**Os01g0565600 (Os01g0565600 protein), Oryza sativa**

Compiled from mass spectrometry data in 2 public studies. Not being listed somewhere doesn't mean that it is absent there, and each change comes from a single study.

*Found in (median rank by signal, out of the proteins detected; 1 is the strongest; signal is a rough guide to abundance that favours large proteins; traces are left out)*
• cultured cells	no. 950 of 1900 (1 study)
• shoot (Oryza sativa with Rhizoctonia solani)	no. 2000 of 4300 (1 study)
• shoot	no. 2200 of 4300 (1 study)